== AMOTL2 (Angiomotin-like protein 2), Homo sapiens ==

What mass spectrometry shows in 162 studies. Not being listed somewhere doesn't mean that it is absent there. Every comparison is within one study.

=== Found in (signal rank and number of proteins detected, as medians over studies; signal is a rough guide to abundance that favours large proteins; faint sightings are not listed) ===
DKFZ-BT40 cells: rank 760 of 5600 (1 study)
DKFZ-BT66 cells: rank 1200 of 5700 (1 study)
soleus muscle: rank 1300 of 5800 (1 study)
fibroblasts (Homo sapiens with Murine respirovirus): rank 2200 of 7300 (1 study)
TIG-3 cells: rank 2200 of 6700 (1 study)
D283 Med cells: rank 2700 of 9600 (1 study)
ES-2 cells: rank 2000 of 4800 (1 study)
umbilical vein endothelial cells: rank 2300 of 6500 (1 study)
PEO1 cells: rank 2400 of 6300 (1 study)
MRC-5 cells (Homo sapiens with Simian adenovirus Y25 with Severe acute respiratory syndrome coronavirus 2): rank 2300 of 5900 (1 study)
cardiac organoids: rank 2500 of 6600 (1 study)
MRC-5 cells: rank 2400 of 5900 (1 study)
fibroblasts: rank 2600 of 7000 (2 studies, 2300 to 3000)
MDA-MB-468 cells: rank 3300 of 11000 (1 study)
OVCAR-8 cells: rank 2500 of 6300 (2 studies, 1900 to 3100)
embryoid bodies: rank 2700 of 7200 (1 study)
JHOC-5 cells: rank 2300 of 5100 (1 study)
LX-2 cells: rank 2900 of 7300 (2 studies, 2300 to 3500)
K029A cells: rank 2700 of 6300 (1 study)
cancer-associated fibroblasts: rank 2800 of 6400 (1 study)
HFFF-TERT fibroblasts (Homo sapiens with Human betaherpesvirus 5): rank 2700 of 6200 (1 study)
A1847 cells: rank 2300 of 4400 (1 study)
HFFF-TERT fibroblasts (Homo sapiens with human cytomegalovirus): rank 3000 of 7300 (1 study)
LM2 cells: rank 3100 of 7400 (1 study)
WPMY-1 cells: rank 2000 of 3100 (1 study)
foreskin fibroblasts: rank 3100 of 7200 (1 study)
Ramos cells: rank 3000 of 6600 (1 study)
SNU-C5 cells (Homo sapiens with Escherichia coli): rank 3600 of 9100 (1 study)
HFFF2 cells: rank 3100 of 6700 (1 study)
MD55A3 cells: rank 3300 of 7700 (1 study)
ARPE-19 cells: rank 3500 of 8300 (1 study)
trophectoderm-like cells: rank 3600 of 8600 (1 study)
fibroblasts (Homo sapiens with Human betaherpesvirus 5): rank 3200 of 6900 (1 study)
heart left ventricle: rank 2800 of 5300 (2 studies, 600 to 5100)
HMC3 cells: rank 3500 of 8100 (2 studies, 3300 to 3700)
BT40 cells: rank 2800 of 4600 (1 study)
SNU-C5 cells: rank 3600 of 8000 (1 study)
luminal progenitor cells: rank 3200 of 5800 (1 study)
iPSC-derived cardiac cells: rank 3500 of 6800 (1 study)
OVCAR-3 cells: rank 4000 of 8700 (2 studies, 2400 to 5600)
HUVEC-CS cells: rank 3300 of 5900 (1 study)
BLM cells: rank 3800 of 7700 (1 study)
OV231 cells: rank 3800 of 7200 (1 study)
dermal fibroblasts: rank 3800 of 7200 (2 studies, 1800 to 5800)
NIH:OVCAR-3 cells: rank 3200 of 4900 (1 study)
PNT1A cells: rank 3400 of 5300 (1 study)
HFFF2 cells (Homo sapiens with Human betaherpesvirus 5): rank 3800 of 6800 (1 study)
AsPC-1 cells: rank 3800 of 6700 (1 study)
cancer cell lines: rank 3900 of 6900 (2 studies, 3500 to 4200)
SEM cells: rank 4200 of 8100 (1 study)
skeletal muscle: rank 3300 of 5100 (1 study)
MCF7 cells: rank 4200 of 7900 (2 studies, 3300 to 5100)
HT-1080 cells: rank 4400 of 8500 (2 studies, 3900 to 4900)
iPSC-derived neuronal cells: rank 4200 of 7600 (1 study)
MDA-MB-231 cells: rank 4100 of 7100 (8 studies, middle half 3700 to 4700)
SW620 cells: rank 4100 of 7200 (1 study)
KYSE-270 cells: rank 4500 of 8300 (1 study)
induced pluripotent stem cells: rank 4200 of 7200 (1 study)
HaCaT cells: rank 4600 of 8400 (1 study)
SW1990 cells: rank 4200 of 7000 (1 study)
1321N1 cells: rank 5300 of 11000 (1 study)
iPSC-derived astrocytes (Homo sapiens with JC polyomavirus): rank 4400 of 7600 (1 study)
kidney tubular epithelial cells: rank 4900 of 9200 (1 study)
iPSC-derived retinal pigment epithelium: rank 4500 of 7600 (1 study)
Huh7 cells: rank 5000 of 9500 (2 studies, 4600 to 5400)
iPSC-derived myoblasts: rank 3900 of 5700 (1 study)
LS180 cells: rank 5500 of 11000 (1 study)
U2OS cells: rank 4600 of 7700 (2 studies, 4000 to 5200)
giant cell tumor of bone cells: rank 4400 of 7000 (1 study)
MFM223 and MDA-MB-231 cells: rank 4400 of 6900 (1 study)
NCI-H1975 cells: rank 4700 of 7900 (1 study)
mesenchymal stem cells: rank 4600 of 7500 (1 study)
SUM159PT cells: rank 4600 of 7200 (1 study)
mesangial cells: rank 4500 of 6800 (1 study)
glioblastoma cells: rank 5100 of 8700 (2 studies, 4600 to 5600)
A375 cells: rank 4700 of 7400 (4 studies, 1100 to 6000)
SU.86.86 cells: rank 4900 of 7900 (1 study)
SW480 cells: rank 5100 of 8500 (1 study)
hTERT RPE-1 cells: rank 4900 of 7800 (2 studies, 3900 to 5800)
cultured breast cell line: rank 4600 of 6900 (1 study)
MIA PaCa-2 cells: rank 4500 of 6500 (4 studies, 1000 to 5500)
H441 cells: rank 4900 of 7700 (2 studies, 4600 to 5200)
lentoid bodies: rank 5300 of 8700 (1 study)
PANC-1 cells: rank 5000 of 7800 (3 studies, 4100 to 5400)
osteosarcoma cells: rank 4900 of 7100 (1 study)
HCT116 cells: rank 5700 of 9700 (2 studies, 5400 to 6100)
osteoblasts: rank 4900 of 7100 (1 study)
MCF7 and T47D cells: rank 5000 of 7400 (1 study)
H1299 cells: rank 5100 of 7500 (2 studies, 4800 to 5300)
A-498 cells: rank 5100 of 7400 (1 study)
LS1034 cells: rank 5200 of 7900 (1 study)
1BR3-hTERT cells: rank 5200 of 7400 (1 study)
embryonic stem cells: rank 5700 of 9000 (1 study)
LPS141 cells: rank 5500 of 8200 (1 study)
SK-MEL-28 cells: rank 6600 of 11000 (1 study)
SH-SY5Y cells: rank 5800 of 8400 (1 study)
A549 cells (Homo sapiens with Influenza A virus): rank 5900 of 8600 (1 study)

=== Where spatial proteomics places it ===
cytosol, including cytoskeleton: HCC827 cells, U251 cells
nucleus (UniProt gives recycling endosome and cytoplasm): CFBE41o- cells

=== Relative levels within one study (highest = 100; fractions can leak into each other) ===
pleura cancer cell lines 100, endometrium cancer cell lines 60, thyroid cancer cells 55, biliary tract cancer cell lines 46, down to haematopoietic and lymphoid cancer cell lines 11
HCC1569 cells 100, HCC1954 cells 79, BT-549 cells 78, HCC1937 cells 67, down to LCC2 cells 43
embryoid bodies 100, foreskin fibroblasts 86, induced pluripotent stem cells 43
foreskin fibroblasts 100, embryoid bodies 82, embryonic stem cells 57
CAL-33 cells 100, Jurkat cells 78, HEK293T cells 59, SK-N-AS cells 29
RPE1 cells 100, U2OS cells 67, HCT116 cells 57, HEK293T cells 18
BLM cells 100, NCI-H1975 cells 61, LPS141 cells 41, A431 cells 35, down to SK-MEL-2 cells 21
PH5CM-LTb1 cells 100, PH5CH-LTm cells 95, PH5CH cells 63, HLE cells 46, down to PLC/PRF/5 cells 5
JHOC-5 cells 100, ES-2 cells 86, IGROV1 cells 47, NIH:OVCAR-3 cells 41, down to KURAMOCHI cells 14

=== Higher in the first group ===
dBET6-resistant vs parental [human A1847 ovarian cancer cells]: 3.1x (n=4)
NS1 G184R vs NS1 G184 virus (F103/M106 background) [human A549 cells]: quantified only in FM G184R (n=6)
NS1 G184R vs NS1 G184 virus (dsRNA-binding mutant, F103/M106 background) [human A549 cells]: quantified only in dsRBD mutant FM G184R (n=6)
TNFa-mix vs untreated [human Caco-2 cells]: 2.5x (n=6)
STBD1 siRNA knockdown vs control siRNA [human clear cell renal cell carcinoma (ccRCC) cell line cells]: 1.6x (n=3)
embryoid bodies vs iPSCs [embryoid bodies differentiated from human hi12 iPSCs vs human hi12 induced pluripotent stem cells]: 2.1x (n=3)
embryoid body differentiation vs undifferentiated stem cells [embryoid bodies differentiated from human H9 embryonic stem cells vs human H9 embryonic stem cells]: 1.4x (n=3)
embryoid body differentiation vs undifferentiated stem cells [embryoid bodies differentiated from human HS980 embryonic stem cells vs human HS980 embryonic stem cells]: 1.4x (n=3)
auxin-induced UPF1 depletion (24 h) vs DMSO [human HCT116 cells with auxin-inducible degron-tagged UPF1]: 1.8x (n=4)
chronic heat stress 39 °C for 1 day vs 37 °C, Hsp90α knockout [human HEK293T cells]: 1.9x (n=3)
chronic heat stress 39 °C for 4 days vs 37 °C, Hsp90α knockout [human HEK293T cells]: 2.3x (n=3)
MG132 vs DMSO in complete medium [human HEK293T cells]: 3.1x (n=4)
MG132 vs DMSO in cysteine-free medium [human HEK293T cells]: 3.4x (n=4)
MG132 (from 2 h after infection) vs no MG132, in vaccinia virus infection at 12 h [human HFFF-TERT fibroblasts]: 2.2x (n=3)
elesclomol with CuCl2 vs vehicle (DMSO) [human HT-1080 fibrosarcoma cells]: 2.8x (n=3)
NCGC-6782 (1 µM, 24 h) vs DMSO [human HT-1080 cells]: 3.8x (n=4)
PSTK knockout vs wild type, both treated with BSO [human HT-1080 cells]: 6.1x (n=5)
BSO vs untreated, in PSTK knockout cells [human HT-1080 cells]: 9.8x (n=5)
8 uM Bortezomib (4 h) vs untreated, proliferative cells [human IMR90 lung fibroblasts]: 2.6x (n=4)
8 uM Bortezomib (4 h) vs untreated, senescent cells [human IMR90 lung fibroblasts]: 2.8x (n=4)
induced hepatocytes vs iPSCs, both control [induced hepatocytes differentiated from human iPSCs in culture vs human induced pluripotent stem cells]: 1.9x (n=5)
day 1 vs day 0 of neuronal differentiation [H9 human embryonic stem cells differentiating into induced neurons by NGN2 induction]: 2.9x (n=2)
day 2 vs day 0 of neuronal differentiation [H9 human embryonic stem cells differentiating into induced neurons by NGN2 induction]: 1.8x (n=2)
day 4 vs day 0 of neuronal differentiation [H9 human embryonic stem cells differentiating into induced neurons by NGN2 induction]: 1.9x (n=2)
day 6 vs day 0 of neuronal differentiation [H9 human embryonic stem cells differentiating into induced neurons by NGN2 induction]: 1.6x (n=2)
day 10 of neuronal differentiation vs undifferentiated iPSCs [human KOLF2.1J iPSCs differentiated into neurons in culture]: 2.5x (n=5)
day 14 of neuronal differentiation vs undifferentiated iPSCs [human KOLF2.1J iPSCs differentiated into neurons in culture]: 2.2x (n=5)
day 21 of neuronal differentiation vs undifferentiated iPSCs [human KOLF2.1J iPSCs differentiated into neurons in culture]: 1.9x (n=5)
day 4 of differentiation vs day 0 iPSCs [human Ff-I01 iPSCs differentiated into hepatocyte-like cells in 2D culture]: 2.8x (n=2)
day 7 of differentiation vs day 0 iPSCs [human Ff-I01 iPSCs differentiated into hepatocyte-like cells in 2D culture]: 3.1x (n=3)
day 9 of differentiation vs day 0 iPSCs [human Ff-I01 iPSCs differentiated into hepatocyte-like cells in 2D culture]: 2x (n=3)
day 11 of differentiation vs day 0 iPSCs [human Ff-I01 iPSCs differentiated into hepatocyte-like cells in 2D culture]: 2x (n=3); this study has 3 more such comparisons
chronic BRAF-inhibitor resistant vs parental, both DMSO-treated [human K029A melanoma cells]: 4.3x (n=3)
pitavastatin plus GGPP vs pitavastatin alone, in BRAF-inhibitor resistant cells [human K029A melanoma cells]: 1.7x (n=3)
TR-57 (150 nM, 48 h) vs DMSO vehicle [human MDA-MB-231 triple-negative breast cancer cells]: 1.9x (n=11)
CPYPP (10 µM, 24 h) vs untreated [human MDA-MB-435 cells]: quantified only in CPYPP (n=2)
IFN-γ (48 h) vs no IFN-γ, both with negative control siRNA [human NCI-H1944 lung adenocarcinoma cells]: 1.5x (n=3)
IFN-γ (48 h) vs no IFN-γ, both with PTP4A1 siRNA [human NCI-H1944 lung adenocarcinoma cells]: 1.5x (n=3)
wheldone (1 µM, 24 h) vs DMSO [human OVCAR3 ovarian cancer cells]: 2x (n=3)
5 uM brequinar (24 h) vs DMSO [human PaTu-8988T pancreatic cancer cells]: 2.2x (n=3)
long-term zinc treatment vs untreated [human PC-3 prostate cancer cells]: 2x (n=3)
day 3 vs day 0 of neuronal induction, 2D culture [human ReNcell neural stem cells differentiated into neurons]: 1.6x (n=2)
day 18 vs day 0 of neuronal induction, 3D culture [human ReNcell neural stem cells differentiated into neurons]: 2.2x (n=2)
12 h after enzymatic dissociation vs undissociated monolayer [human induced pluripotent stem cell-derived retinal pigment epithelium monolayers]: 1.9x (n=3)
48 h after enzymatic dissociation vs undissociated monolayer [human induced pluripotent stem cell-derived retinal pigment epithelium monolayers]: 1.7x (n=3)
10-fold excess cysteine vs complete medium (24 h) [human SKBR3 cells]: 2x (n=3)
4 days vs 0 min of differentiation [human pluripotent stem cells differentiating into cerebral organoids]: 1.9x (n=4)
8 days vs 0 min of differentiation [human pluripotent stem cells differentiating into cerebral organoids]: 2.3x (n=4)
DON plus prostratin vs untreated [human U1 promonocytic cells latently infected with HIV-1]: 1.4x (n=3)
DON plus prostratin vs untreated [human U937 promonocytic cells]: 1.5x (n=3)
100 mM ethanol for 48 h vs untreated [human VL-17A cells (HepG2 derivative overexpressing alcohol dehydrogenase and CYP2E1)]: 1.6x (n=5)

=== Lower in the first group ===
6 Gy irradiation (48 h) vs untreated, in PBRM1 knockout cells [human 1BR3-hTERT immortalized fibroblasts]: 1.5x (n=2)
gemcitabine (20 nM, 24 h) vs untreated [human A375 melanoma cells]: 1.5x (n=3)
A. baumannii outer membrane vesicles (100 μg/ml, 3 h) vs PBS [human A549 lung epithelial cells]: 2.4x (n=5)
cortical organoids (BrainPhys medium) vs undifferentiated iPSCs [10-week cortical organoids differentiated from human induced pluripotent stem cells vs human induced pluripotent stem cells (UCLiOO017-A-1 line)]: 8.1x (n=3)
5 µM FRB44 vs untreated [patient-derived GNS166 glioma stem cells cultured as adherent neural stem cell cultures]: 1.8x (n=4)
5 µM FRB56 vs untreated [patient-derived GNS166 glioma stem cells cultured as adherent neural stem cell cultures]: 2x (n=4)
MVA infection (8 h) vs mock-infected [human HFFF-TERT telomerase-immortalised foreskin fibroblasts]: 1.7x (n=2)
MVA infection (12 h) vs mock-infected [human HFFF-TERT telomerase-immortalised foreskin fibroblasts]: 2x (n=2)
MVA infection (18 h) vs mock-infected [human HFFF-TERT telomerase-immortalised foreskin fibroblasts]: 2.1x (n=2)
day 10 vs day 0 of neuronal differentiation [H9 human embryonic stem cells differentiating into induced neurons by NGN2 induction]: 1.9x (n=2)
iPSC 201B7 vs parental dermal fibroblasts [human induced pluripotent stem cells 201B7 vs human dermal fibroblasts HDF1388 in culture]: quantified only in Fibroblasts (n=3)
pitavastatin (24 h) vs DMSO, in BRAF-inhibitor resistant cells [human K029A melanoma cells]: 1.8x (n=3)
pitavastatin (24 h) vs DMSO, in LacZ-expressing cells [chronically BRAF-inhibitor adapted human K029A melanoma cells]: 1.6x (n=3)
co-culture with neural progenitor cells vs spheroids alone [human MCF-7 breast cancer cells FACS-sorted from 3D spheroids]: 1.5x (n=4)
STARD7 shRNA knockdown vs control shRNA [human MCF7 breast cancer cells]: 1.8x (n=3)
WEHI-092 (6 h) vs DMSO [human MDA-MB-231 breast cancer cells]: 1.8x (n=5)
500 nM brequinar (24 h) vs DMSO [human PaTu-8902 pancreatic cancer cells]: 1.4x (n=3)
500 nM brequinar (7 days) vs DMSO [human PaTu-8902 pancreatic cancer cells]: 1.8x (n=3)
5 uM brequinar (7 days) vs DMSO [human PaTu-8902 pancreatic cancer cells]: 2x (n=3)
500 nM brequinar (24 h) vs DMSO [human PaTu-8988T pancreatic cancer cells]: 1.5x (n=3)
compound T (48 h) vs DMSO [human PC3 cells]: 1.8x (n=3)
rosiglitazone vs DMSO (4 days) [in vitro differentiated human SGBS adipocytes]: 1.5x (n=4)
rosiglitazone vs DMSO (8 days) [in vitro differentiated human SGBS adipocytes]: 1.8x (n=3)
10 µM TBBPA vs DMSO (8 days) [in vitro differentiated human SGBS adipocytes]: 2.5x (n=4)
10 µM TCBPA vs DMSO (8 days) [in vitro differentiated human SGBS adipocytes]: 1.8x (n=4)
differentiation for 10 days vs undifferentiated, wild type [human SH-SY5Y neuroblastoma cells]: 1.8x (n=3)

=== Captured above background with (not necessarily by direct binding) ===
MYC-BioID2-WWTR1 (TAZ) pull-down vs empty MYC-BioID2 pull-down [streptavidin pull-downs from primary human cardiac fibroblasts expressing BioID2 constructs]: quantified only in TAZ bait (n=2)
YAP1 pull-down vs GFP alone pull-down [Strep-Tactin pull-downs of SH-tagged bait proteins from tetracycline-induced human T-REx HEK293 Flp-In cells]: quantified only in YAP1 untreated (n=3)
APEX2-ULK1 vs APEX2 alone, both with non-targeting siRNA [APEX2 proximity-labelling streptavidin pull-downs from human HEK293 Flp-In T-REx cells]: 6.5x (n=3)
APEX2-ULK1 vs APEX2 alone, both with FIP200 siRNA [APEX2 proximity-labelling streptavidin pull-downs from human HEK293 Flp-In T-REx cells]: 2.8x (n=3)
YAP1 antibody IP in parental cells vs YAP1 antibody IP in YAP1 knockout cells [endogenous immunopurifications from human HEK293A cells]: 780x (n=3)
APEX2-HspB2 with equimolar HspB3 vs APEX2-NLS control [streptavidin pull-downs of biotinylated proteins from human HEK293T cells]: quantified only in HspB2 + HspB3 equimolar (n=2)
PXN N-terminal proteoform pull-down vs eDHFR control [Virotrap particle anti-FLAG pull-downs from human HEK293T cells]: quantified only in PXN proteoform (n=3)
late endosome/lysosome APEX2 (LAMTOR1) vs cytosolic APEX2 (NES) [streptavidin pull-downs of APEX2-biotinylated proteins from human HEK293T cells]: 2.4x (n=3)
FLAG-STREP-Elongin-C/MYC-Elongin-B pull-down vs FLAG-STREP empty vector pull-down [anti-FLAG/STREP affinity purifications from human HEK293T cells]: quantified only in Elongin-C bait (n=3)
FLAG-TAZ S89A pull-down vs GFP control pull-down [anti-FLAG pull-downs from human umbilical vein endothelial cells (HUVECs) transduced with adenovirus]: 7200x (n=3)
FLAG-YAP S127A pull-down vs GFP control pull-down [anti-FLAG pull-downs from human umbilical vein endothelial cells (HUVECs) transduced with adenovirus]: 49000x (n=3)
BirA-YAP pull-down vs BirA empty [streptavidin BioID pull-downs from human LX-2 hepatic stellate cells]: quantified only in BirA-YAP (n=3)
BirA-TAZ pull-down vs BirA empty [streptavidin BioID pull-downs from human LX-2 hepatic stellate cells]: quantified only in BirA-TAZ (n=3)
APEX2-ULK1 wild type vs APEX2 alone, both tethered to mitochondria [APEX2 proximity-labelling streptavidin pull-downs from human U2OS Flp-In T-REx cells expressing mitochondria-anchored FRB-FIS1]: 5.8x (n=3)

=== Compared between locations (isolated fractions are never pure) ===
late vs early endosomes, infected without amphotericin B [Homo sapiens A549 cells]: 2x lower (n=3)
fibroblasts vs iPSCs [Homo sapiens]: 1.8x higher (n=3)
foreskin fibroblasts vs H9 embryonic stem cells [Homo sapiens]: 1.7x higher (n=3)
foreskin fibroblasts vs HS980 embryonic stem cells [Homo sapiens]: 1.3x higher (n=3)
nuclear vs cytoplasmic fraction, mock-infected [Homo sapiens foreskin fibroblasts]: 3.6x higher (n=3)
microsomes vs cell lysate [human HEK293T cells expressing cleavable epitope-tagged SEC61b]: 2x lower (n=3)
HepG2 cells vs PH5CH hepatocytes [Homo sapiens]: 3.1x lower (n=3)

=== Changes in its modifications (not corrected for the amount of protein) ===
S166 phosphorylation (Q9Y2J4): Prostetin (250 nM, 1 h) vs DMSO, both stimulated with bFGF [human D425 medulloblastoma cells]: 1.6x lower (n=3)
S166 phosphorylation (Q9Y2J4): Salmonella infection (30 min) vs uninfected [human HCT116 cells]: 2.5x lower (n=3)
S166 phosphorylation (Q9Y2J4): Salmonella infection for 2 h vs 30 min [human HCT116 cells]: 3.1x higher (n=3)
S166 phosphorylation (Q9Y2J4): USP7 inhibitor (2 h) vs untreated [human retinal pigment epithelial cells]: 2.3x higher (n=3)
S166 phosphorylation (Q9Y2J4): USP7 inhibitor (4 h) vs untreated [human retinal pigment epithelial cells]: 2.6x higher (n=2)
S166 phosphorylation (Q9Y2J4): okadaic acid vs untreated [human retinal pigment epithelial cells]: 4.5x higher (n=3)
S183 phosphorylation (Q9Y2J4): 500 nM HSND80 (4 h) vs DMSO [human MDA-MB-231 breast cancer cells]: 2.4x higher (n=4)
S183 phosphorylation (Q9Y2J4): cisplatin for 24 h vs untreated, V5-CT45 cells [human OVCAR5 ovarian cancer cells]: 4.3x lower (n=4)
S183 phosphorylation (Q9Y2J4): pancreatic tumor vs non-tumor tissue [human pancreatic tissue]: 2.3x higher (n=15)
S236 phosphorylation (Q9Y2J4): 10% serum (10 min) vs untreated [human cardiac myocytes (HCM) in culture]: 3.2x lower (n=4)
S236 phosphorylation (Q9Y2J4): 10% serum (10 min) vs untreated [human ML-1 cells]: 3.2x lower (n=4)
S236 phosphorylation (Q9Y2J4): 2 µM rosiglitazone vs solvent control [differentiated human SGBS adipocytes at day 12]: 1.6x lower (n=4)
S236 phosphorylation (Q9Y2J4): differentiated adipocytes (solvent) vs preadipocytes [differentiated human SGBS adipocytes at day 12 vs human SGBS preadipocytes]: 11x higher (n=4)
S236 phosphorylation (Q9Y2J4): 8 days vs 0 min of differentiation [human pluripotent stem cells differentiating into cerebral organoids]: 1.4x higher (n=4)
S236 phosphorylation (Q9Y2J4): LB-100 (4 µM, 12 h) vs untreated [human SW-480 colorectal adenocarcinoma cells]: 1.6x higher (n=4)
S50 phosphorylation (Q9Y2J4): 10% serum (10 min) vs untreated [human HaCaT cells]: 1.6x lower (n=4)
S50 phosphorylation (Q9Y2J4): okadaic acid vs untreated [human retinal pigment epithelial cells]: 1.5x higher (n=3)
S537 phosphorylation (Q9Y2J4): 8 days vs 0 min of differentiation [human pluripotent stem cells differentiating into cerebral organoids]: 1.7x higher (n=4)
S54 phosphorylation (Q9Y2J4): okadaic acid vs untreated [human retinal pigment epithelial cells]: 2.1x higher (n=3)
S540 phosphorylation (Q9Y2J4): 10% serum (10 min) vs untreated [human cardiac myocytes (HCM) in culture]: 1.5x lower (n=4)
S540 phosphorylation (Q9Y2J4): 10% serum (10 min) vs untreated [human ML-1 cells]: 1.6x lower (n=4)
S540 phosphorylation (Q9Y2J4): cisplatin for 24 h vs untreated, V5-CT45 cells [human OVCAR5 ovarian cancer cells]: 2.1x lower (n=4)
S540 phosphorylation (Q9Y2J4): okadaic acid vs untreated [human retinal pigment epithelial cells]: 1.7x lower (n=3)
S540 phosphorylation (Q9Y2J4): kinase-dead DYRK1A(K188R)-SFB vs wild-type DYRK1A-SFB overexpression [human RPE-1 retinal pigment epithelial cells]: 1.4x lower (n=4)
S540 phosphorylation (Q9Y2J4): 4 days vs 0 min of differentiation [human pluripotent stem cells differentiating into cerebral organoids]: 1.7x higher (n=4)
S540 phosphorylation (Q9Y2J4): 8 days vs 0 min of differentiation [human pluripotent stem cells differentiating into cerebral organoids]: 1.8x higher (n=4)
S602 phosphorylation (Q9Y2J4): 10% serum (10 min) vs untreated [human cardiac myocytes (HCM) in culture]: 2x lower (n=4)
S606 phosphorylation (Q9Y2J4): monkeypox virus infection (12 h) vs mock [human foreskin fibroblast HFF-1 cells]: 2.1x higher (n=5)
S610 phosphorylation (Q9Y2J4): 10% serum (10 min) vs untreated [human DLD-1 cells]: 7.6x higher (n=4)
S661 phosphorylation (Q9Y2J4): Prostetin (250 nM, 1 h) vs DMSO, both stimulated with bFGF [human D425 medulloblastoma cells]: 1.7x lower (n=3)
S661 phosphorylation (Q9Y2J4): vvDD-IL2 vaccinia virus infection vs mock [human PANC-1 pancreatic carcinoma cells]: 1.7x higher (n=4)
S667 phosphorylation (Q9Y2J4): 10% serum (10 min) vs untreated [human cardiac myocytes (HCM) in culture]: 1.8x lower (n=4)
S667 phosphorylation (Q9Y2J4): 10% serum (10 min) vs untreated [human ML-1 cells]: 2.4x lower (n=4)
S759 phosphorylation (Q9Y2J4): RICTOR shRNA vs scrambled shRNA, both not irradiated [human ACHN kidney cancer cells with RICTOR shRNA vs human ACHN kidney cancer cells with scrambled shRNA]: 2.1x lower (n=4)
S759 phosphorylation (Q9Y2J4): calcium ionophore-derived EVs (30 min) vs PBS [human HMEC-1 microvascular endothelial cells]: 1.5x higher (n=3)
S759 phosphorylation (Q9Y2J4): cisplatin for 24 h vs untreated, V5 control cells [human OVCAR5 ovarian cancer cells]: 2.3x lower (n=4)
S759 phosphorylation (Q9Y2J4): cisplatin for 24 h vs untreated, V5-CT45 cells [human OVCAR5 ovarian cancer cells]: 2.7x lower (n=4)
S759 phosphorylation (Q9Y2J4): copanlisib plus subasumstat (24 h) vs vehicle control (24 h) [human pancreatic ductal adenocarcinoma cells]: 1.5x lower (n=3)
S759 phosphorylation (Q9Y2J4): USP7 inhibitor (2 h) vs untreated [human retinal pigment epithelial cells]: 1.6x higher (n=3)
S759 phosphorylation (Q9Y2J4): USP7 inhibitor (4 h) vs untreated [human retinal pigment epithelial cells]: 2.6x higher (n=2)
S759 phosphorylation (Q9Y2J4): okadaic acid vs untreated [human retinal pigment epithelial cells]: 2.5x higher (n=3)
S759 phosphorylation (Q9Y2J4): 2 µM rosiglitazone vs solvent control [differentiated human SGBS adipocytes at day 12]: 4.9x lower (n=4)
S759 phosphorylation (Q9Y2J4): 1 day vs 0 min of differentiation [human pluripotent stem cells differentiating into cerebral organoids]: 1.5x higher (n=4)
S762 phosphorylation (Q9Y2J4): USP7 inhibitor (2 h) vs untreated [human retinal pigment epithelial cells]: 1.7x higher (n=3)
S762 phosphorylation (Q9Y2J4): USP7 inhibitor (4 h) vs untreated [human retinal pigment epithelial cells]: 2.2x higher (n=2)
S762 phosphorylation (Q9Y2J4): okadaic acid vs untreated [human retinal pigment epithelial cells]: 1.3x higher (n=3)
T765 phosphorylation (Q9Y2J4): USP7 inhibitor (2 h) vs untreated [human retinal pigment epithelial cells]: 1.8x higher (n=3)
T765 phosphorylation (Q9Y2J4): USP7 inhibitor (4 h) vs untreated [human retinal pigment epithelial cells]: 2.7x higher (n=2)
T765 phosphorylation (Q9Y2J4): okadaic acid vs untreated [human retinal pigment epithelial cells]: 2.6x higher (n=3)